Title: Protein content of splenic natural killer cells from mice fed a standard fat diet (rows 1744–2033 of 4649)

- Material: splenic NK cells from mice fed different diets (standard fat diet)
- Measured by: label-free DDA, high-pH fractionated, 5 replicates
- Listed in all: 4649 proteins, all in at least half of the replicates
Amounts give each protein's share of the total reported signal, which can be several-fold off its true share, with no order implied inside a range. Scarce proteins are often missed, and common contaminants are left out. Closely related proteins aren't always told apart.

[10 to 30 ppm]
symbol,description
Acat2,"Acetyl-CoA acetyltransferase, cytosolic"
Acp1,Low molecular weight phosphotyrosine protein phosphatase
Acy1,Aminoacylase-1
Adnp,Activity-dependent neuroprotector homeobox protein
Agps,"Alkyldihydroxyacetonephosphate synthase, peroxisomal"
Ahcyl1,S-adenosylhomocysteine hydrolase-like protein 1
Akr1c13,Aldo-keto reductase family 1 member C13
Akt2,RAC-beta serine/threonine-protein kinase
Aldh16a1,Aldehyde dehydrogenase family 16 member A1
Aldh4a1,"Delta-1-pyrroline-5-carboxylate dehydrogenase, mitochondrial"
Amdhd2,N-acetylglucosamine-6-phosphate deacetylase
Ankfy1,Rabankyrin-5
Anxa4,Annexin A4
Ap1g2,AP-1 complex subunit gamma-like 2
Ap3m1,AP-3 complex subunit mu-1
Apaf1,Apoptotic protease-activating factor 1
Aprt,Adenine phosphoribosyltransferase
Arfgap1,ADP-ribosylation factor GTPase-activating protein 1
Arfgap3,ADP-ribosylation factor GTPase-activating protein 3
Arfgef1,Brefeldin A-inhibited guanine nucleotide-exchange protein 1
Arhgap26,Rho GTPase-activating protein 26
Arhgef18,Rho guanine nucleotide exchange factor 18
Arih1,E3 ubiquitin-protein ligase ARIH1
Arl1,ADP-ribosylation factor-like protein 1
Arl8a,ADP-ribosylation factor-like protein 8A
Armc10,Armadillo repeat-containing protein 10
Armc8,Armadillo repeat-containing protein 8
Armt1,Damage-control phosphatase ARMT1
Ash2l,Set1/Ash2 histone methyltransferase complex subunit ASH2
Atox1,Copper transport protein ATOX1
Atp5if1,"ATPase inhibitor, mitochondrial"
Atp6v0d1,V-type proton ATPase subunit d 1
Atp6v1h,V-type proton ATPase subunit H
B4galnt1,"Beta-1,4 N-acetylgalactosaminyltransferase 1"
Babam1,BRISC and BRCA1-A complex member 1
Baz1a,Bromodomain adjacent to zinc finger domain protein 1A
Brd2,Bromodomain-containing protein 2
Camk2d,Calcium/calmodulin-dependent protein kinase type II subunit delta
Card11,Caspase recruitment domain-containing protein 11
Ccdc25,Coiled-coil domain-containing protein 25
Ccdc93,Coiled-coil domain-containing protein 93
Cd244,Natural killer cell receptor 2B4
Cd2bp2,CD2 antigen cytoplasmic tail-binding protein 2
Cd82,CD82 antigen
Cd84,SLAM family member 5
Cd9,CD9 antigen
Cdc40,Pre-mRNA-processing factor 17
Cers2,Ceramide synthase 2
Chd2,Chromodomain-helicase-DNA-binding protein 2
Chmp1b1,Charged multivesicular body protein 1B1
Cirbp,Cold-inducible RNA-binding protein
Clptm1,Putative lipid scramblase CLPTM1
Cops3,COP9 signalosome complex subunit 3
Cpsf7,Cleavage and polyadenylation specificity factor subunit 7
Csnk2a2,Casein kinase II subunit alpha'
Ctsb,Cathepsin B
Cul2,Cullin-2
Cul4b,Cullin-4B
Cwc22,Pre-mRNA-splicing factor CWC22 homolog
Cyria,CYFIP-related Rac1 interactor A
Dctn4,Dynactin subunit 4
Ddi2,Protein DDI1 homolog 2
Ddx27,Probable ATP-dependent RNA helicase DDX27
Ddx56,Probable ATP-dependent RNA helicase DDX56
Dglucy,"D-glutamate cyclase, mitochondrial"
Dmap1,DNA methyltransferase 1-associated protein 1
Dnajb4,DnaJ homolog subfamily B member 4
Dnajc1,DnaJ homolog subfamily C member 1
Dnajc5,DnaJ homolog subfamily C member 5
Edc4,Enhancer of mRNA-decapping protein 4
Efl1,Elongation factor-like GTPase 1
Eif2b5,Translation initiation factor eIF2B subunit epsilon
Eloa,Elongin-A
Elp1,Elongator complex protein 1
Emb,Embigin
Emc1,ER membrane protein complex subunit 1
Eml3,Echinoderm microtubule-associated protein-like 3
Eno2,Gamma-enolase
Ero1a,ERO1-like protein alpha
Exoc2,Exocyst complex component 2
Exoc4,Exocyst complex component 4
Exoc8,Exocyst complex component 8
Exosc5,Exosome complex component RRP46
Exosc8,Exosome complex component RRP43
Faf2,FAS-associated factor 2
Faim,Fas apoptotic inhibitory molecule 1
Fam50a,Protein FAM50A
Fkbp15,FK506-binding protein 15
Get3,ATPase GET3
Gfm1,"Elongation factor G, mitochondrial"
Glb1,Beta-galactosidase
Glg1,Golgi apparatus protein 1
Gmds,"GDP-mannose 4,6 dehydratase"
Gmfb,Glia maturation factor beta
Golga3,Golgin subfamily A member 3
Guk1,Guanylate kinase
H2ac21,Histone H2A type 2-B
Hadh,"Hydroxyacyl-coenzyme A dehydrogenase, mitochondrial"
Hbb-b1/Hbb-b2,Hemoglobin subunit beta-1
Hdhd5,Haloacid dehalogenase-like hydrolase domain-containing 5
Hibch,"3-hydroxyisobutyryl-CoA hydrolase, mitochondrial"
Hmgn1,Non-histone chromosomal protein HMG-14
Hook3,Protein Hook homolog 3
Hspa2,Heat shock-related 70 kDa protein 2
Idh3g,"Isocitrate dehydrogenase [NAD] subunit gamma 1, mitochondrial"
Idi1,Isopentenyl-diphosphate Delta-isomerase 1
Ifi204,Interferon-activable protein 204
Il2rb,Interleukin-2 receptor subunit beta
Irag2,"Inositol 1,4,5-triphosphate receptor associated 2"
Irak4,Interleukin-1 receptor-associated kinase 4
Ist1,IST1 homolog
Isyna1,Inositol-3-phosphate synthase 1
Kin,DNA/RNA-binding protein KIN17
Klc1,Kinesin light chain 1
Larp4,La-related protein 4
Lims1,LIM and senescent cell antigen-like-containing domain protein 1
Lrba,Lipopolysaccharide-responsive and beige-like anchor protein
Lrrfip2,Leucine-rich repeat flightless-interacting protein 2
Lsm8,U6 snRNA-associated Sm-like protein LSm8
Luc7l,Putative RNA-binding protein Luc7-like 1
Ly9,T-lymphocyte surface antigen Ly-9
Lyar,Cell growth-regulating nucleolar protein
Man2b1,Lysosomal alpha-mannosidase
Map2k2,Dual specificity mitogen-activated protein kinase kinase 2
Mapre2,Microtubule-associated protein RP/EB family member 2
Mat2b,Methionine adenosyltransferase 2 subunit beta
Mcl1,Induced myeloid leukemia cell differentiation protein Mcl-1 homolog
Mcmbp,Mini-chromosome maintenance complex-binding protein
Mctp2,Multiple C2 and transmembrane domain-containing protein 2
Mcts1,Malignant T-cell-amplified sequence 1
Mia2,Melanoma inhibitory activity protein 2
Mia3,Transport and Golgi organization protein 1 homolog
Morf4l1,Mortality factor 4-like protein 1
Msh2,DNA mismatch repair protein Msh2
Msh6,DNA mismatch repair protein Msh6
Mta1,Metastasis-associated protein MTA1
Naa10/Naa11,N-alpha-acetyltransferase 10
Naga,Alpha-N-acetylgalactosaminidase
Nat10,RNA cytidine acetyltransferase
Ncor1,Nuclear receptor corepressor 1
Ndufa8,NADH dehydrogenase [ubiquinone] 1 alpha subcomplex subunit 8
Ndufb11,"NADH dehydrogenase [ubiquinone] 1 beta subcomplex subunit 11, mitochondrial"
Nedd4,E3 ubiquitin-protein ligase NEDD4
Nfatc3,"Nuclear factor of activated T-cells, cytoplasmic 3"
Nfyb,Nuclear transcription factor Y subunit beta
Nifk,MKI67 FHA domain-interacting nucleolar phosphoprotein
Nipbl,Nipped-B-like protein
Nnt,"NAD(P) transhydrogenase, mitochondrial"
Nomo1,BOS complex subunit NOMO1
Nploc4,Nuclear protein localization protein 4 homolog
Nptn,Neuroplastin
Nrbp1,Nuclear receptor-binding protein
Nsmaf,Protein FAN
Nt5dc1,5'-nucleotidase domain-containing protein 1
Nub1,NEDD8 ultimate buster 1
Nufip2,FMR1-interacting protein NUFIP2
Nup54,Nuclear pore complex protein Nup54
Nup62,Nuclear pore glycoprotein p62
Oat,"Ornithine aminotransferase, mitochondrial"
Osgep,tRNA N6-adenosine threonylcarbamoyltransferase
Padi4,Protein-arginine deiminase type-4
Pak1ip1,p21-activated protein kinase-interacting protein 1
Pbrm1,Protein polybromo-1
Pcca,"Propionyl-CoA carboxylase alpha chain, mitochondrial"
Pdpr,"Pyruvate dehydrogenase phosphatase regulatory subunit, mitochondrial"
Pea15,Astrocytic phosphoprotein PEA-15
Pecam1,Platelet endothelial cell adhesion molecule
Pi4ka,Phosphatidylinositol 4-kinase alpha
Pigt,GPI-anchor transamidase component PIGT
Pip4k2c,Phosphatidylinositol 5-phosphate 4-kinase type-2 gamma
Pitpnb,Phosphatidylinositol transfer protein beta isoform
Pitpnc1,Cytoplasmic phosphatidylinositol transfer protein 1
Pitpnm1,Membrane-associated phosphatidylinositol transfer protein 1
Plcl2,Inactive phospholipase C-like protein 2
Plp2,Proteolipid protein 2
Pmpca,Mitochondrial-processing peptidase subunit alpha
Pold3,DNA polymerase delta subunit 3
Polr2c,DNA-directed RNA polymerase II subunit RPB3
Ppie,Peptidyl-prolyl cis-trans isomerase E
Ppif,"Peptidyl-prolyl cis-trans isomerase F, mitochondrial"
Ppig,Peptidyl-prolyl cis-trans isomerase G
Ppil4,Peptidyl-prolyl cis-trans isomerase-like 4
Ppp1r21,Protein phosphatase 1 regulatory subunit 21
Ppp2r1b,Serine/threonine-protein phosphatase 2A 65 kDa regulatory subunit A beta isoform
Ppp3cb,Serine/threonine-protein phosphatase 2B catalytic subunit beta isoform
Ppp4r2,Serine/threonine-protein phosphatase 4 regulatory subunit 2
Prag1,Inactive tyrosine-protein kinase PRAG1
Prkar2a,cAMP-dependent protein kinase type II-alpha regulatory subunit
Prkca,Protein kinase C alpha type
Prkch,Protein kinase C eta type
Prnp,Major prion protein
Psd4,PH and SEC7 domain-containing protein 4
Ptpn23,Tyrosine-protein phosphatase non-receptor type 23
Ptpn7,Tyrosine-protein phosphatase non-receptor type 7
Ptprcap,Protein tyrosine phosphatase receptor type C-associated protein
Ptprz1,Receptor-type tyrosine-protein phosphatase zeta
Ptrh2,"Peptidyl-tRNA hydrolase 2, mitochondrial"
Pum2,Pumilio homolog 2
Pus1,Pseudouridylate synthase 1 homolog
Q9D937,Uncharacterized protein C11orf98 homolog
Qrich1,Transcriptional regulator QRICH1
Rab3gap2,Rab3 GTPase-activating protein non-catalytic subunit
Rab4b,Ras-related protein Rab-4B
Rala,Ras-related protein Ral-A
Rap1a,Ras-related protein Rap-1A
Rasa2,Ras GTPase-activating protein 2
Rbbp6,E3 ubiquitin-protein ligase RBBP6
Rbm10,RNA-binding protein 10
Rer1,Protein RER1
Rhoc,Rho-related GTP-binding protein RhoC
Rhof,Rho-related GTP-binding protein RhoF
Rnaseh2b,Ribonuclease H2 subunit B
Rpia,Ribose-5-phosphate isomerase
Rpl22l1,Ribosomal protein eL22-like 1
Rprd2,Regulation of nuclear pre-mRNA domain-containing protein 2
Rrp1b,Ribosomal RNA processing protein 1 homolog B
Rrp9,U3 small nucleolar RNA-interacting protein 2
Sap30bp,SAP30-binding protein
Sbf1,Myotubularin-related protein 5
Scyl2,SCY1-like protein 2
Sec22b,Vesicle-trafficking protein SEC22b
Sec63,Translocation protein SEC63 homolog
Selenof,Selenoprotein F
Selplg,P-selectin glycoprotein ligand 1
Sh3bp1,SH3 domain-binding protein 1
Sirt2,NAD-dependent protein deacetylase sirtuin-2
Skic8,Superkiller complex protein 8
Slu7,Pre-mRNA-splicing factor SLU7
Smap2,Stromal membrane-associated protein 2
Smarcc1,SWI/SNF complex subunit SMARCC1
Smc2,Structural maintenance of chromosomes protein 2
Snap23,Synaptosomal-associated protein 23
Snap29,Synaptosomal-associated protein 29
Sp1,Transcription factor Sp1
Spcs1,Signal peptidase complex subunit 1
Sptlc1,Serine palmitoyltransferase 1
Sptlc2,Serine palmitoyltransferase 2
Srp68,Signal recognition particle subunit SRP68
Srpra,Signal recognition particle receptor subunit alpha
Stam2,Signal transducing adapter molecule 2
Sting1,Stimulator of interferon genes protein
Stk39,STE20/SPS1-related proline-alanine-rich protein kinase
Strip1,Striatin-interacting protein 1
Strn4,Striatin-4
Stx7,Syntaxin-7
Stxbp5,Syntaxin-binding protein 5
Syap1,Synapse-associated protein 1
Synj2bp,Synaptojanin-2-binding protein
Taf6,Transcription initiation factor TFIID subunit 6
Tax1bp1,Tax1-binding protein 1 homolog
Tbc1d10c,Carabin
Tecpr1,Tectonin beta-propeller repeat-containing protein 1
Tial1,Nucleolysin TIAR
Tm9sf2,Transmembrane 9 superfamily member 2
Tmem30a,Cell cycle control protein 50A
Tmx4,Thioredoxin-related transmembrane protein 4
Tnpo3,Transportin-3
Tp53bp1,TP53-binding protein 1
Tsr1,Pre-rRNA-processing protein TSR1 homolog
Ttll12,Tubulin--tyrosine ligase-like protein 12
Tubb6,Tubulin beta-6 chain
Txndc5,Thioredoxin domain-containing protein 5
U2af1,Splicing factor U2AF 35 kDa subunit
Ube2h,Ubiquitin-conjugating enzyme E2 H
Ube2z,Ubiquitin-conjugating enzyme E2 Z
Ublcp1,Ubiquitin-like domain-containing CTD phosphatase 1
Ubr5,E3 ubiquitin-protein ligase UBR5
Ubxn4,UBX domain-containing protein 4
Unc119b,Protein unc-119 homolog B
Usp15,Ubiquitin carboxyl-terminal hydrolase 15
Usp24,Ubiquitin carboxyl-terminal hydrolase 24
Usp4,Ubiquitin carboxyl-terminal hydrolase 4
Utp15,U3 small nucleolar RNA-associated protein 15 homolog
Vapb,Vesicle-associated membrane protein-associated protein B
Vcpip1,Deubiquitinating protein VCPIP1
Vps13a,Intermembrane lipid transfer protein VPS13A
Vps4a,Vacuolar protein sorting-associated protein 4A
Wapl,Wings apart-like protein homolog
Wdr18,WD repeat-containing protein 18
Wdr33,pre-mRNA 3' end processing protein WDR33
Wdr43,WD repeat-containing protein 43
Yme1l1,ATP-dependent zinc metalloprotease YME1L1
Zbp1,Z-DNA-binding protein 1
Zc3h13,Zinc finger CCCH domain-containing protein 13
Zc3h14,Zinc finger CCCH domain-containing protein 14
Zc3hc1,Zinc finger C3HC-type protein 1
Zcchc8,Zinc finger CCHC domain-containing protein 8
Zfr,Zinc finger RNA-binding protein
Znf830,Zinc finger protein 830
Zpr1,Zinc finger protein ZPR1